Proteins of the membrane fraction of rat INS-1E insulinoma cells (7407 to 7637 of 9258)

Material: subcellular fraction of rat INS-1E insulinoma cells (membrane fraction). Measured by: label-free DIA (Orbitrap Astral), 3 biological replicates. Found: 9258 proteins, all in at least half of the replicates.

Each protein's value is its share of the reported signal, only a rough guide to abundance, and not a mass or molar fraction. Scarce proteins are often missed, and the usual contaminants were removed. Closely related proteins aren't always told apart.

7407. Ferroptosis suppressor protein 1 (Aifm2): 2.1 ppm
7408. Mitogen-activated protein kinase kinase kinase kinase (Map4k2): 2.1 ppm
7409. Netrin-1 (Ntn1): 2.1 ppm
7410. Receptor tyrosine kinase-like orphan receptor 1 (Ror1): 2.1 ppm, detected in 2 of 3
7411. Glucosamine 6-phosphate N-acetyltransferase (Gnpnat1): 2.1 ppm
7412. Glypican 6 (Gpc6): 2.1 ppm
7413. G protein-coupled receptor associated sorting protein 3 (Gprasp3): 2.1 ppm
7414. RING-type E3 ubiquitin transferase (Topors): 2.1 ppm
7415. non-specific serine/threonine protein kinase (Stk4): 2.1 ppm
7416. tRNA (guanine-N(7)-)-methyltransferase (Mettl1): 2.1 ppm
7417. Max-binding protein MNT (Mnt): 2.1 ppm
7418. Phosphoglucomutase 5 (Pgm5): 2.1 ppm
7419. Cdk5 and Abl enzyme substrate 2 (Cables2): 2.1 ppm
7420. Zinc finger protein 367 (Znf367): 2.1 ppm
7421. MARCKS-related protein (Marcksl1): 2.1 ppm
7422. Zinc finger protein 397 (Zfp397): 2.1 ppm
7423. DnaJ heat shock protein family (Hsp40) member C18 (Dnajc18): 2.1 ppm
7424. Dynein light chain (Dnal4): 2.1 ppm
7425. F-box only protein 30 (Fbxo30): 2.1 ppm
7426. Major facilitator superfamily domain-containing protein 12 (Mfsd12): 2.1 ppm
7427. Uncharacterized protein (C5h9orf85): 2.1 ppm
7428. Intraflagellar transport protein 22 homolog (Ift22): 2.1 ppm
7429. Ceramide kinase (Cerk): 2.1 ppm
7430. Centrosomal protein 43 (Cep43): 2.1 ppm
7431. Monocarboxylate transporter 2 (Slc16a7): 2.1 ppm
7432. Signal transducer and activator of transcription (Stat2): 2.1 ppm
7433. Formin-like 2 (Fmnl2): 2.1 ppm
7434. Semaphorin 3G (Sema3g): 2.1 ppm
7435. Spectrin alpha chain, non-erythrocytic 1 (Sptan1): 2.1 ppm
7436. Caspase recruitment domain family, member 10 (Card10): 2.1 ppm
7437. Succinate dehydrogenase assembly factor 2, mitochondrial (Sdhaf2): 2.1 ppm
7438. Ubiquitin carboxyl-terminal hydrolase CYLD (Cyld): 2.1 ppm
7439. Leucine rich repeat containing 75A (Lrrc75a): 2.1 ppm
7440. BLOC-2 complex member HPS6 (Hps6): 2.1 ppm
7441. Zinc finger protein 865 (Znf865): 2.1 ppm
7442. Suppressor APC domain containing 2 (Sapcd2): 2.1 ppm
7443. Tight junction protein 3 (Tjp3): 2.1 ppm
7444. F-BAR and double SH3 domains protein 1 (Fchsd1): 2.1 ppm
7445. KLF transcription factor 13 (Klf13): 2 ppm
7446. BAG cochaperone 4 (Bag4): 2 ppm, detected in 2 of 3
7447. Ankyrin repeat- and BTB/POZ domain-containing protein 3 (Abtb3): 2 ppm
7448. Tousled-like kinase 1 (Tlk1): 2 ppm
7449. Translation initiation factor eIF2 assembly protein (Cdc123): 2 ppm
7450. Metal transporter (Cnnm1): 2 ppm
7451. OTU domain-containing protein 3 (Otud3): 2 ppm
7452. Voltage-gated purine nucleotide uniporter SLC17A9 (Slc17a9): 2 ppm
7453. Centrin-3 (Cetn3): 2 ppm
7454. Ankyrin repeat domain 52 (Ankrd52): 2 ppm
7455. H6 family homeobox 1 (Hmx1): 2 ppm
7456. Bcl-2-related ovarian killer protein (Bok): 2 ppm
7457. WD repeat and SOCS box-containing 2 (Wsb2): 2 ppm
7458. Adhesion G protein-coupled receptor L2 (Adgrl2): 2 ppm
7459. FA complementation group L (Fancl): 2 ppm
7460. Prickle-like protein 1 (Prickle1): 2 ppm
7461. SMC5-SMC6 complex localization factor 1 (Slf1): 2 ppm
7462. Trafficking protein particle complex subunit 6A (Trappc6a): 2 ppm
7463. Zinc finger protein 106 (Zfp106): 2 ppm
7464. Centrosomal protein of 72 kDa (Cep72): 2 ppm
7465. Transcription elongation factor A N-terminal and central domain-containing protein 2 (Tceanc2): 2 ppm
7466. N(alpha)-acetyltransferase 38, NatC auxiliary subunit (Naa38): 2 ppm
7467. Angiotensin-converting enzyme (Ace): 2 ppm
7468. Malectin (Unc119b): 2 ppm
7469. TOM1-like protein 1 (Tom1l1): 2 ppm
7470. Farnesyl diphosphate synthase (Rusc1): 2 ppm
7471. Protein KTI12 homolog (Kti12): 2 ppm
7472. N-terminal asparagine amidase (Ntan1): 2 ppm
7473. Ubiquitin-conjugating enzyme E2 G1 (Ube2g1): 2 ppm, detected in 2 of 3
7474. Serine/threonine-protein kinase PAK 3 (Pak3): 2 ppm
7475. ELKS/RAB6-interacting/CAST family member 2 (Erc2): 2 ppm
7476. Integrin beta-1-binding protein 1 (Itgb1bp1): 2 ppm
7477. F-box and leucine-rich repeat protein 19 (Fbxl19): 2 ppm
7478. Zinc finger protein 524 (Zfp524): 2 ppm
7479. Transcription factor Jun (Jun): 2 ppm
7480. Dual specificity testis-specific protein kinase 1 (Tesk1): 2 ppm
7481. Tectonic-2 (Tctn2): 2 ppm
7482. Transport and golgi organization 6 homolog (Tango6): 2 ppm, detected in 2 of 3
7483. Galectin (Lgals8): 2 ppm
7484. Transmembrane protein 143 (Tmem143): 2 ppm
7485. Charged multivesicular body protein 2B (Chmp2b): 2 ppm
7486. Perilipin (Plin2): 2 ppm
7487. Progestin and adipoQ receptor family member 9 (Paqr9): 2 ppm
7488. Storkhead box 2 (Stox2): 2 ppm
7489. tRNA-splicing endonuclease subunit Sen2 (Tsen2): 2 ppm
7490. RHO family interacting cell polarization regulator 1 (Ripor1): 2 ppm
7491. Dual specificity protein phosphatase (Dusp3): 2 ppm
7492. RNA helicase (Ddx19b): 2 ppm
7493. Zinc finger protein 950 like 11 (Zfp950l11): 2 ppm
7494. E3 ubiquitin-protein ligase (Wwp2): 2 ppm
7495. Cdk5 and Abl enzyme substrate 1 (Cables1): 2 ppm
7496. DNA replication complex GINS protein PSF1 (Gins1): 2 ppm, detected in 2 of 3
7497. Probable splicing factor YJU2B (Yju2b): 2 ppm
7498. DCN1-like protein 3 (Dcun1d3): 2 ppm
7499. Actin related protein 3B (Actr3b): 2 ppm, detected in 2 of 3
7500. Annexin A2 (Anxa2): 2 ppm
7501. Protein phosphatase 1 regulatory subunit 37 (Ppp1r37): 2 ppm
7502. Pleckstrin homology domain containing A3 (Plekha3): 2 ppm
7503. F-box and leucine-rich repeat protein 18 (Fbxl18): 2 ppm
7504. Origin recognition complex, subunit 6 (Orc6): 2 ppm
7505. Glycogen phosphorylase, liver form (Pygl): 2 ppm, detected in 2 of 3
7506. DNA damage-regulated autophagy modulator protein 2 (Dram2): 2 ppm
7507. Probable RNA-binding protein 18 (Rbm18): 2 ppm
7508. BCL2 interacting protein 3 like (Bnip3l): 2 ppm
7509. Vitamin D3 receptor (Vdr): 2 ppm
7510. Tyrosine-protein kinase SYK (Syk): 2 ppm
7511. Rho GTPase-activating protein 24 (Arhgap24): 2 ppm
7512. Pachytene checkpoint protein 2 homolog (Trip13): 2 ppm
7513. DCN1-like protein (Dcun1d4): 2 ppm
7514. Protein disulfide-isomerase A2 (Pdia2): 2 ppm
7515. Glutaredoxin-1 (Glrx): 2 ppm
7516. ArfGAP with FG repeats 2 (Agfg2): 2 ppm
7517. Autophagy-related protein 16-1 (Atg16l1): 2 ppm
7518. Zinc finger protein 715 (Zfp715): 2 ppm, detected in 2 of 3
7519. Protein Wnt-5a (Wnt5a): 2 ppm
7520. Kinesin-like protein KIF3C (Kif3c): 2 ppm
7521. PiggyBac transposable element derived 5 (Pgbd5): 2 ppm
7522. DNA-directed RNA polymerases I, II, and III subunit RPABC2 (Polr2f): 2 ppm
7523. Kelch-like protein 15 (Klhl15): 2 ppm
7524. Dachshund family transcription factor 2 (Dach2): 2 ppm
7525. Phosphoribosyl transferase domain containing 1 (Prtfdc1): 1.9 ppm
7526. SH3KBP1-binding protein 1 (Shkbp1): 1.9 ppm
7527. Structure-specific endonuclease subunit SLX1 (Slx1b): 1.9 ppm
7528. Leucine zipper putative tumor suppressor 1 (Lzts1): 1.9 ppm
7529. Ephrin type-B receptor 6 (Ephb6): 1.9 ppm
7530. Transmembrane protein 276 (Tmem276): 1.9 ppm, detected in 2 of 3
7531. S100P-binding protein (S100pbp): 1.9 ppm
7532. Platelet-activating factor acetylhydrolase IB subunit alpha2 (Pafah1b2): 1.9 ppm
7533. Nicotinamide-nucleotide adenylyltransferase (Nmnat3): 1.9 ppm
7534. Membrane-bound transcription factor site-2 protease (Mbtps2): 1.9 ppm
7535. G-2 and S-phase expressed 1 (Gtse1): 1.9 ppm
7536. SH3-containing GRB2-like protein 3-interacting protein 1 (Sgip1): 1.9 ppm
7537. Arf-GAP with coiled-coil, ANK repeat and PH domain-containing protein (Acap3): 1.9 ppm, detected in 2 of 3
7538. H/ACA ribonucleoprotein complex non-core subunit NAF1 (Naf1): 1.9 ppm
7539. Regulatory factor X-associated protein (Rfxap): 1.9 ppm
7540. Periplakin (Ppl): 1.9 ppm, detected in 2 of 3
7541. Fibroblast growth factor receptor substrate 2 (Frs2): 1.9 ppm
7542. RIKEN cDNA 2610008E11 gene like (2610008E11Rikl): 1.9 ppm
7543. Zinc finger protein OZF (Zfp146): 1.9 ppm
7544. Intraflagellar transport protein 25 homolog (Ift25): 1.9 ppm
7545. Zinc finger protein 58 (Zfp874b): 1.9 ppm, detected in 2 of 3
7546. Interferon alpha/beta receptor 2 (Ifnar2): 1.9 ppm
7547. Acyl-coenzyme A thioesterase THEM4 (Them4): 1.9 ppm
7548. Protein Niban 1 (Niban1): 1.9 ppm
7549. Mitochondrial import receptor subunit TOM40B (Tomm40l): 1.9 ppm
7550. Zinc transporter ZIP9 (Slc39a9): 1.9 ppm
7551. Ephrin type-A receptor 1 (Epha1): 1.9 ppm
7552. Paxillin (Pxn): 1.9 ppm
7553. SS18 subunit of BAF chromatin remodeling complex (Ss18): 1.9 ppm
7554. E2F transcription factor 4 (E2f4): 1.9 ppm
7555. RGD1565685 protein (Cxhxorf38): 1.9 ppm
7556. Cytosolic iron-sulfur assembly component 2A (Ciao2a): 1.9 ppm
7557. Metallophosphoesterase 1 (Mppe1): 1.9 ppm
7558. Glia-derived nexin (Serpine2): 1.9 ppm
7559. Period circadian protein homolog 1 (Per1): 1.9 ppm
7560. Cytosolic arginine sensor for mTORC1 subunit 2 (Castor2): 1.9 ppm, detected in 2 of 3
7561. Signal transducer and activator of transcription (Nemp1): 1.9 ppm
7562. Fatty acyl-CoA reductase (Far2): 1.9 ppm
7563. Ring finger protein 216 (Rnf216): 1.9 ppm
7564. HAUS augmin-like complex subunit 1 (Haus1): 1.9 ppm
7565. B-related factor 1 (Brf1): 1.9 ppm
7566. Ras association domain-containing protein 3 (Rassf3): 1.9 ppm
7567. mitogen-activated protein kinase kinase kinase (Map3k5): 1.9 ppm
7568. Pleckstrin homology domain-containing family A member 8 (Plekha8): 1.9 ppm
7569. WD repeat containing, antisense to TP73 (Wrap73): 1.9 ppm
7570. Serine/arginine repetitive matrix 3 (Srrm3): 1.9 ppm
7571. Cyclin-L2 (Ccnl2): 1.9 ppm
7572. PPARG related coactivator 1 (Pprc1): 1.9 ppm
7573. tRNA-dihydrouridine(16/17) synthase (Dus1l): 1.9 ppm
7574. tRNA (guanine(10)-N(2))-methyltransferase TRMT11 (Trmt11): 1.9 ppm
7575. Gem-interacting protein (Gmip): 1.9 ppm
7576. E3 ubiquitin-protein ligase XIAP (Xiap): 1.9 ppm
7577. Proton-associated sugar transporter A (Slc45a1): 1.9 ppm
7578. Serine/threonine-protein phosphatase 4 regulatory subunit 1 (Ppp4r1): 1.9 ppm
7579. Calcium release activated channel regulator 2A (Cracr2a): 1.8 ppm
7580. Ribitol xylosyltransferase 1 (Rxylt1): 1.8 ppm
7581. Ubiquitin-associated protein 1 (Ubap1): 1.8 ppm, detected in 2 of 3
7582. Phosphatidylinositol glycan anchor biosynthesis, class P (Pigp): 1.8 ppm
7583. Ligand dependent nuclear receptor interacting factor 1 (Lrif1): 1.8 ppm
7584. Protein phosphatase 1 regulatory subunit (Ppp1r3d): 1.8 ppm
7585. Alpha tocopherol transfer protein like (Ttpal): 1.8 ppm
7586. Pleckstrin-2 (Plek2): 1.8 ppm
7587. GATOR complex protein NPRL3 (Nprl3): 1.8 ppm
7588. Deoxycytidine kinase (Dck): 1.8 ppm, detected in 2 of 3
7589. Nucleoside diphosphate kinase homolog 7 (Nme7): 1.8 ppm
7590. N-acetyllactosaminide alpha-1,3-galactosyltransferase (Ggta1): 1.8 ppm
7591. F-box/WD repeat-containing protein 8 (Fbxw8): 1.8 ppm
7592. HAUS augmin-like complex, subunit 7 (Haus7): 1.8 ppm
7593. Connector enhancer of kinase suppressor of ras 3 (Cnksr3): 1.8 ppm
7594. 3'-phosphoadenosine 5'-phosphosulfate synthase 2 (Papss2): 1.8 ppm
7595. Asparagine synthetase domain-containing protein 1 (Asnsd1): 1.8 ppm, detected in 2 of 3
7596. Major facilitator superfamily domain-containing protein 3 (Mfsd3): 1.8 ppm
7597. E3 ubiquitin-protein ligase Hakai (Cbll1): 1.8 ppm
7598. UDP-N-acetylglucosamine transferase subunit ALG14 (Alg14): 1.8 ppm
7599. MICAL-like protein 1 (Micall1): 1.8 ppm
7600. Myotubularin related protein 14 (Mtmr14): 1.8 ppm
7601. GID complex subunit 4 (Gid4): 1.8 ppm
7602. Thyroid hormone receptor beta (Thrb): 1.8 ppm
7603. DNA polymerase subunit gamma-2 (Polg2): 1.8 ppm
7604. Vacuolar fusion protein MON1 homolog (Mon1a): 1.8 ppm
7605. Transmembrane protein 185A (Tmem185a): 1.8 ppm
7606. SPRY domain containing 3 (Spryd3): 1.8 ppm
7607. AFG2 interacting ribosome maturation factor (Airim): 1.8 ppm
7608. Protein NDRG2 (Ndrg2): 1.8 ppm
7609. La ribonucleoprotein 1B (Larp1b): 1.8 ppm
7610. Glutamate receptor ionotropic, NMDA 1 (Grin1): 1.8 ppm
7611. F-box protein 22 (Fbxo22): 1.8 ppm
7612. Nephrocystin 4 (Nphp4): 1.8 ppm
7613. Solute carrier organic anion transporter family member 4A1 (Slco4a1): 1.8 ppm
7614. C2 domain-containing protein 3 (C2cd3): 1.8 ppm
7615. Protein HGH1 homolog (Hgh1): 1.8 ppm
7616. SEL1L family member 3 (Sel1l3): 1.8 ppm
7617. 40-kDa huntingtin-associated protein (F8a1): 1.8 ppm
7618. Extended synaptotagmin-3 (Esyt3): 1.8 ppm
7619. WD and tetratricopeptide repeats protein 1 (Wdtc1): 1.8 ppm
7620. Solute carrier family 41 member (Slc41a2): 1.8 ppm
7621. Polycomb group ring finger 3 (Pcgf3): 1.8 ppm
7622. dual-specificity kinase (Clk1): 1.8 ppm
7623. Zinc finger TRAF-type-containing protein 1 (Zftraf1): 1.8 ppm
7624. Cyclin-dependent kinase inhibitor 1A (Cdkn1a): 1.8 ppm
7625. Ankyrin repeat domain-containing protein 54 (Ankrd54): 1.8 ppm
7626. Vascular endothelial growth factor B (Vegfb): 1.8 ppm
7627. RNA binding motif, single stranded interacting protein 1 (Rbms1): 1.8 ppm
7628. TBC1 domain family member 9 (Tbc1d9): 1.8 ppm
7629. Inducible T-cell co-stimulator ligand (Icoslg): 1.8 ppm
7630. Zinc finger protein 2 (Zfp2): 1.8 ppm
7631. Ephrin type-B receptor 3 (Ephb3): 1.8 ppm
7632. Kirre like nephrin family adhesion molecule 3 (Kirrel3): 1.8 ppm
7633. Gamma-interferon-inducible lysosomal thiol reductase (Ifi30): 1.8 ppm
7634. Transmembrane protein 252 (Tmem252): 1.8 ppm
7635. Neuronal tyrosine-phosphorylated phosphoinositide-3-kinase adaptor 1 (Nyap1): 1.8 ppm
7636. Calcium-binding and coiled-coil domain-containing protein 1 (Calcoco1): 1.8 ppm
7637. UBX domain protein 8 (Ubxn8): 1.8 ppm